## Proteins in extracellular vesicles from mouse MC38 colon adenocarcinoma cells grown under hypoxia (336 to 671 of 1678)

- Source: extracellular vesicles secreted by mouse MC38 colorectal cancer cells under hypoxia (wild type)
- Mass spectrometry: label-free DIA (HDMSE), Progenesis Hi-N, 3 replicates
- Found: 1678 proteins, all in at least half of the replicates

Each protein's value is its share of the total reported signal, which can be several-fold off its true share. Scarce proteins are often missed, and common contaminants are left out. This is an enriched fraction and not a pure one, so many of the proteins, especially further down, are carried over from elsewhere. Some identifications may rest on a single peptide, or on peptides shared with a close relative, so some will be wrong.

| symbol | share (%) | known location |
| --- | --- | --- |
| Dnah2 | 0.067 | cytoplasm and cytoskeleton |
| Eprs1 | 0.067 | cytoplasm and cytosol |
| Rps17 | 0.067 | cytoplasm and nucleus |
| Col4a2 | 0.066 | secreted and extracellular space |
| Cct7 | 0.066 | cytoplasm |
| Eef1a1 | 0.066 | cytoplasm and nucleus |
| Pabpc2 | 0.066 |  |
| Prom2 | 0.066 | apical cell membrane and basolateral cell membrane |
| Copb1 | 0.066 | cytoplasm and Golgi |
| Zpr1 | 0.066 | nucleus and cytoplasm |
| Prdm16 | 0.066 | nucleus and cytoplasm |
| Psmd12 | 0.065 |  |
| Adam25 | 0.065 | membrane |
| Nasp | 0.065 | cytoplasm and nucleus |
| Ftl1 | 0.065 | cytoplasm and cytoplasmic vesicle |
| Idh1 | 0.064 | cytoplasm and cytosol |
| Cct4 | 0.064 | cytoplasm and melanosome |
| Vps13d | 0.064 |  |
| Psmd2 | 0.064 |  |
| Cul4b | 0.064 | cytoplasm and nucleus |
| Trap1 | 0.063 | mitochondrion |
| Bcor | 0.063 | nucleus |
| Usp48 | 0.062 | cytoplasm and nucleus |
| Pfn1 | 0.062 | cytoplasm and cytoskeleton |
| Pcna | 0.062 | nucleus |
| Epcam | 0.062 | lateral cell membrane and cell junction |
| Dock4 | 0.062 | cell membrane and cytoplasm |
| Clstn1 | 0.062 | postsynaptic cell membrane and endoplasmic reticulum |
| Spen | 0.061 | nucleus |
| Rpl7 | 0.061 | cytoplasm |
| Fasn | 0.061 | cytoplasm and melanosome |
| Pdcd6ip | 0.061 | cytoplasm and cytosol |
| Slc39a8 | 0.061 | cell membrane and apical cell membrane |
| Pdia4 | 0.061 | endoplasmic reticulum and melanosome |
| Plscr3 | 0.06 | mitochondrion and nucleus |
| Lamc1 | 0.06 | secreted and extracellular space |
| Myh9 | 0.06 | cytoplasm and cytoskeleton |
| Brd8dc | 0.06 |  |
| Nono | 0.06 | nucleus and nucleolus |
| Slc16a1 | 0.06 | cell membrane and basolateral cell membrane |
| Arpc3 | 0.059 | cytoplasm and cytoskeleton |
| Golga4 | 0.059 | cytoplasm and Golgi |
| Xylt1 | 0.059 | Golgi |
| Washc5 | 0.059 | cytoplasm and cytosol |
| Rcc1 | 0.058 | nucleus and chromosome |
| Rev1 | 0.058 | nucleus |
| Arpc4 | 0.058 | cytoplasm and cytoskeleton |
| Ppp2r5d | 0.058 |  |
| Nit1 | 0.057 | mitochondrion and cytoplasm |
| Stip1 | 0.057 | cytoplasm and nucleus |
| Aldh16a1 | 0.057 |  |
| Cd9 | 0.057 | cell membrane and membrane |
| Gna13 | 0.057 | membrane and melanosome |
| Meikin | 0.057 | chromosome and centromere |
| Ccdc78 | 0.057 | cytoplasm and cytoskeleton |
| Fam234a | 0.056 | membrane |
| Ggh | 0.056 | secreted and extracellular space |
| Map1b | 0.056 | cytoplasm and cytoskeleton |
| Psmc3 | 0.056 | cytoplasm and nucleus |
| Iws1 | 0.056 | nucleus |
| Zfp469 | 0.055 |  |
| Nampt | 0.055 | nucleus and cytoplasm |
| Gclc | 0.055 |  |
| Ahnak | 0.055 |  |
| Top1 | 0.055 | nucleus and nucleolus |
| Akap13 | 0.055 | cytoplasm and cytosol |
| Aars1 | 0.054 | cytoplasm and nucleus |
| Lpl | 0.054 | cell membrane and secreted |
| Virma | 0.054 | nucleus and nucleoplasm |
| Naa25 | 0.054 | cytoplasm |
| Rpl17 | 0.054 | cytoplasm |
| Ins1 | 0.053 | secreted |
| Dop1b | 0.053 | early endosome membrane and Golgi |
| Ppm1g | 0.053 | nucleus and membrane |
| Gcc1 | 0.053 | cytoplasm and Golgi |
| Ankrd11 | 0.053 | nucleus |
| Eif4a1 | 0.053 | cytoplasm and perinuclear region |
| Rpl10 | 0.053 | cytoplasm |
| H1 | 0.053 |  |
| Sars1 | 0.053 | cytoplasm and nucleus |
| Ankrd12 | 0.053 |  |
| Clic1 | 0.053 | nucleus and cytoplasm |
| Oat | 0.052 | mitochondrion |
| Rpl5 | 0.052 | cytoplasm and nucleus |
| Septin7 | 0.052 | cytoplasm and chromosome |
| Lum | 0.051 | secreted and extracellular space |
| Ap2b1 | 0.051 | cell membrane and membrane |
| Ruvbl2 | 0.051 | nucleus and nucleoplasm |
| Tpr | 0.051 | nucleus and nuclear pore complex |
| Sacs | 0.051 | cytoplasm |
| Unc13b | 0.051 | cytoplasm and membrane |
| Cul3 | 0.051 | nucleus and Golgi |
| Cops5 | 0.05 | cytoplasm and cytosol |
| Rpl12 | 0.05 | cytoplasm |
| H2 | 0.05 |  |
| Fdps | 0.05 | cytoplasm |
| Elac2 | 0.05 | mitochondrion and nucleus |
| Cbr3 | 0.05 | cytoplasm |
| Cfl1 | 0.05 | nucleus and cytoplasm |
| Asl | 0.05 |  |
| G6pdx | 0.05 | cytoplasm and cytosol |
| Neurl4 | 0.05 | cytoplasm and cytoskeleton |
| Ybx1 | 0.05 | cytoplasm and nucleus |
| Rps24 | 0.05 | cytoplasm and nucleus |
| Cfap184 | 0.049 | cell projection and cilium |
| Fnbp4 | 0.049 |  |
| Ccdc172 | 0.049 | cytoplasm and cell projection |
| Phxr2 | 0.049 |  |
| Rps20 | 0.049 | cytoplasm |
| Ampd2 | 0.049 |  |
| Bag3 | 0.049 | nucleus and cytoplasm |
| Erp44 | 0.049 | endoplasmic reticulum |
| Col18a1 | 0.049 | secreted and extracellular space |
| Neo1 | 0.049 | cell membrane |
| Rps5 | 0.049 | cytoplasm and nucleus |
| Thbs1 | 0.048 | secreted and cell surface |
| Epb41l2 | 0.048 | cytoplasm and cytoskeleton |
| Fth1 | 0.048 | cytoplasm and cytoplasmic vesicle |
| Gm1043 | 0.048 |  |
| Nid2 | 0.048 | secreted and extracellular space |
| Pabpc1 | 0.048 | cytoplasm and stress granule |
| Slc1a4 | 0.048 | membrane and melanosome |
| Ugp2 | 0.048 | cytoplasm |
| Syne2 | 0.047 | nucleus and sarcoplasmic reticulum membrane |
| Cse1l | 0.047 | cytoplasm and nucleus |
| Cpe | 0.047 | cytoplasmic vesicle and secretory vesicle |
| Cul1 | 0.047 |  |
| Ldhc | 0.046 | cytoplasm |
| Papolb | 0.046 | cytoplasm and nucleus |
| Copb2 | 0.046 | cytoplasm and cytosol |
| Ppp1ca | 0.046 | cytoplasm and nucleus |
| Pabpc6 | 0.046 |  |
| Nars1 | 0.046 | cytoplasm |
| Tspan9 | 0.046 | membrane |
| Rpl15 | 0.046 | cytoplasm |
| Ddx5 | 0.046 | nucleus and nucleolus |
| Zfp715 | 0.045 |  |
| Myh2 | 0.045 | cytoplasm and myofibril |
| Trmt6 | 0.045 | nucleus |
| Rpl13 | 0.045 | cytoplasm |
| Got1 | 0.045 | cytoplasm |
| Rpl26 | 0.045 | cytoplasm |
| Rplp1 | 0.045 |  |
| Gss | 0.045 |  |
| Hspa9 | 0.045 | mitochondrion and nucleus |
| Dync1h1 | 0.045 | cytoplasm and cytoskeleton |
| Mdn1 | 0.045 |  |
| Fancd2 | 0.045 | nucleus |
| Rala | 0.045 | cell membrane and cleavage furrow |
| Pus7 | 0.044 | nucleus |
| Lrp2 | 0.044 | apical cell membrane and endosome lumen |
| Prmt5 | 0.044 | cytoplasm and nucleus |
| Atp6v1e1 | 0.044 | apical cell membrane and cytoplasmic vesicle |
| Lnpep | 0.044 | cell membrane and endomembrane system |
| Cops3 | 0.043 | cytoplasm and nucleus |
| Asap1 | 0.043 | cytoplasm and membrane |
| Mvb12a | 0.043 | cytoplasm and cytoskeleton |
| Akap12 | 0.043 | cytoplasm and cytoskeleton |
| Dcps | 0.043 | cytoplasm and nucleus |
| Pdcd6 | 0.043 | endoplasmic reticulum and cytoplasmic vesicle |
| Calm1 | 0.043 | cytoplasm and cytoskeleton |
| Map3k1 | 0.043 |  |
| Psmd6 | 0.043 |  |
| Lama5 | 0.043 | secreted and extracellular space |
| Tnpo1 | 0.042 | cytoplasm and nucleus |
| Yars1 | 0.042 | cytoplasm and nucleus |
| Prpsap1 | 0.042 |  |
| Rpl4 | 0.042 | cytoplasm |
| Pfdn6 | 0.042 |  |
| Fignl1 | 0.042 | nucleus and cytoplasm |
| Naca | 0.041 |  |
| Dnah17 | 0.041 | cytoplasm and cytoskeleton |
| Tuba4a | 0.041 | cytoplasm and cytoskeleton |
| Pygb | 0.041 |  |
| Mdh1 | 0.041 | cytoplasm and cytosol |
| Gaa | 0.041 | lysosome |
| Nrp1 | 0.041 | mitochondrion and cell membrane |
| Cracdl | 0.041 |  |
| Eif2s1 | 0.04 | cytoplasm and stress granule |
| Cd63 | 0.04 | cell membrane and lysosome |
| Lmnb2 | 0.04 | nucleus |
| Usp5 | 0.04 | cytoplasm and stress granule |
| Psmd13 | 0.04 |  |
| Crmp1 | 0.04 | cytoplasm and cytoskeleton |
| Sf3a3 | 0.04 | nucleus |
| Phgdh | 0.04 |  |
| Adam10 | 0.04 | cell membrane and Golgi |
| Dnah6 | 0.04 |  |
| Col12a1 | 0.04 | secreted and extracellular space |
| Hdac1 | 0.04 | nucleus |
| Eif5 | 0.04 | cytoplasm |
| Efcab6 | 0.04 | nucleus and cytoplasm |
| Ifi203 | 0.04 | nucleus |
| Rpp30 | 0.04 | nucleus and nucleolus |
| Ncstn | 0.04 | membrane and cytoplasmic vesicle membrane |
| Rps3a | 0.039 | cytoplasm and nucleus |
| Mideas | 0.039 |  |
| Snrnp70 | 0.039 | nucleus and nucleoplasm |
| Sf3a1 | 0.039 | nucleus |
| Psmc6 | 0.039 | cytoplasm and nucleus |
| Fndc1 | 0.039 |  |
| Slc6a9 | 0.039 | cell membrane |
| Uba2 | 0.039 | cytoplasm and nucleus |
| Kpna2 | 0.039 | cytoplasm and nucleus |
| Neb | 0.039 |  |
| Vta1 | 0.039 | cytoplasm and endosome membrane |
| Prmt1 | 0.039 | nucleus and nucleoplasm |
| Rpl30 | 0.038 | cytoplasm |
| Usp14 | 0.038 | cytoplasm and cell membrane |
| Rtcb | 0.038 | nucleus and cytoplasm |
| Macroh2a2 | 0.038 | nucleus and chromosome |
| Septin11 | 0.038 | cytoplasm and cytoskeleton |
| Ttbk1 | 0.038 | cytoplasm |
| Amot | 0.038 | cell junction and tight junction |
| Psmc2 | 0.038 | cytoplasm |
| Uggt1 | 0.038 | endoplasmic reticulum |
| Ehd1 | 0.037 | recycling endosome membrane and early endosome membrane |
| Macf1 | 0.037 |  |
| Lig3 | 0.037 | nucleus |
| Tnfsf9 | 0.037 | membrane |
| Loxhd1 | 0.037 | cell projection and stereocilium |
| Sh3gl2 | 0.037 | cytoplasm and membrane |
| Dera | 0.037 | cytoplasm and cytoplasmic granule |
| Ptma | 0.037 | nucleus |
| Ckb | 0.037 | cytoplasm and cytosol |
| Psmd7 | 0.037 |  |
| Strap | 0.036 | cytoplasm and nucleus |
| Anp32a | 0.036 | nucleus and cytoplasm |
| Specc1 | 0.036 | nucleus and membrane |
| Cadm1 | 0.036 | cell membrane and synaptic cell membrane |
| Ppp6r3 | 0.036 | cytoplasm and nucleus |
| Ruvbl1 | 0.036 | nucleus and nucleoplasm |
| Ifitm2 | 0.036 | cell membrane and lysosome |
| Hsph1 | 0.036 | cytoplasm and nucleus |
| Vbp1 | 0.036 | cytoplasm and nucleus |
| Mpzl2 | 0.036 | membrane |
| Cep85l | 0.036 | cytoplasm and cytoskeleton |
| Syncrip | 0.035 | nucleus and nucleoplasm |
| Fbln1 | 0.035 | secreted and extracellular space |
| Ptk7 | 0.035 | membrane and cell junction |
| Tpm4 | 0.035 | cytoplasm and cytoskeleton |
| Tacstd2 | 0.035 | membrane |
| Man2c1 | 0.035 | cytoplasm |
| Rpl6 | 0.035 | cytoplasm and cytosol |
| Mdh2 | 0.035 | mitochondrion |
| Ap1s1 | 0.035 | Golgi and cytoplasmic vesicle membrane |
| Eps15 | 0.035 | cytoplasm and cell membrane |
| Hnrnpc | 0.035 | nucleus |
| Gdi2 | 0.035 | cytoplasm and membrane |
| Riox1 | 0.035 | nucleus and nucleolus |
| Sf3b2 | 0.034 | nucleus |
| Erap1 | 0.034 | endoplasmic reticulum |
| Cenpf | 0.034 |  |
| Golgb1 | 0.034 |  |
| Icoslg | 0.034 | cell membrane |
| Capza1 | 0.034 | cytoplasm and cytoskeleton |
| Nf1 | 0.033 | nucleus and nucleolus |
| Arfrp1 | 0.033 | Golgi |
| Dpysl2 | 0.033 | cytoplasm and cytosol |
| Eif3d | 0.033 | cytoplasm |
| Vwde | 0.033 | secreted |
| Dscaml1 | 0.033 | cell membrane and synapse |
| Dst | 0.033 | cytoplasm and cytoskeleton |
| Actr1b | 0.033 | cytoplasm and cytoskeleton |
| Aco1 | 0.033 | cytoplasm and cytosol |
| Rnpep | 0.033 | secreted |
| Tollip | 0.033 | cytoplasm and endosome |
| Plcb3 | 0.032 | cytoplasm and membrane |
| Dctn2 | 0.032 | cytoplasm and cytoskeleton |
| S100a6 | 0.032 | nucleus and cytoplasm |
| Ccdc158 | 0.032 |  |
| Capn5 | 0.032 |  |
| RO60 | 0.032 | cytoplasm |
| Spag17 | 0.032 | cytoplasm and cytoskeleton |
| Cops2 | 0.032 | cytoplasm and nucleus |
| Rps27 | 0.032 | cytoplasm and nucleus |
| Sod2 | 0.032 | mitochondrion |
| Ctsb | 0.032 | lysosome and melanosome |
| Akr1b1 | 0.032 | cytoplasm |
| Rpl18a | 0.032 | cytoplasm |
| Gstp1 | 0.032 | cytoplasm and mitochondrion |
| Psmb10 | 0.032 | cytoplasm and nucleus |
| Osbp2 | 0.031 | membrane and cytoplasmic vesicle |
| Ptprg | 0.031 | membrane |
| Cdk17 | 0.031 |  |
| Apc | 0.031 | cell junction and adherens junction |
| Xpo7 | 0.031 | cytoplasm and nucleus |
| Ubr5 | 0.031 | nucleus and cytoplasm |
| Pol | 0.031 |  |
| Cldn4 | 0.031 | cell junction and tight junction |
| Rab1a | 0.031 | Golgi and endoplasmic reticulum |
| Tasor2 | 0.031 |  |
| Dpep3 | 0.031 | membrane |
| Sptbn4 | 0.03 |  |
| Chmp4b | 0.03 | cytoplasm and cytosol |
| Abcd4 | 0.03 | endoplasmic reticulum and lysosome |
| Hspbp1 | 0.03 |  |
| Mrto4 | 0.03 | nucleus and nucleolus |
| Akt2 | 0.03 | cytoplasm and nucleus |
| Ube2o | 0.03 | cytoplasm and nucleus |
| Eif3k | 0.03 | nucleus and cytoplasm |
| Atp6ap1 | 0.029 | endoplasmic reticulum and cytoplasmic vesicle |
| Tspan7 | 0.029 | membrane |
| Arpc1b | 0.029 | cytoplasm and cytoskeleton |
| Babam2 | 0.029 | cytoplasm and nucleus |
| Purb | 0.029 | nucleus |
| Itga3 | 0.029 | cell membrane and cell projection |
| Crocc | 0.029 | cytoplasm and cytoskeleton |
| Krt8 | 0.029 | cytoplasm and nucleus |
| Fibp | 0.029 | nucleus and endomembrane system |
| Atp6v1h | 0.029 | cytoplasmic vesicle and clathrin-coated vesicle membrane |
| Ldlr | 0.029 | cell membrane and membrane |
| Sdcbp2 | 0.029 | cytoplasm and nucleus |
| Pak2 | 0.029 | cytoplasm and nucleus |
| Lman2 | 0.029 | Golgi |
| Fh | 0.029 | mitochondrion and cytoplasm |
| Eftud2 | 0.029 | nucleus |
| Hprt1 | 0.028 | cytoplasm |
| Hars1 | 0.028 | cytoplasm |
| Bcat1 | 0.028 | cytoplasm |
| Pfdn1 | 0.028 |  |
| Rpl28 | 0.028 | cytoplasm |
| Paics | 0.028 |  |
| Dld | 0.028 | mitochondrion and nucleus |
| Cat | 0.028 | peroxisome |
| Rpl3 | 0.028 | nucleus and nucleolus |
| Greb1l | 0.028 | membrane |
| Pnp2 | 0.028 |  |
| Serinc5 | 0.028 | cell membrane |
| Pls3 | 0.028 | cytoplasm |
| Slc29a2 | 0.028 | apical cell membrane and basolateral cell membrane |
| Hnrnpab | 0.028 | nucleus and cytoplasm |
| Ppp1cb | 0.028 | cytoplasm and nucleus |
| Usp7 | 0.028 | nucleus and cytoplasm |
| Gatm | 0.028 | mitochondrion |
| Rps28 | 0.028 | cytoplasm and cytosol |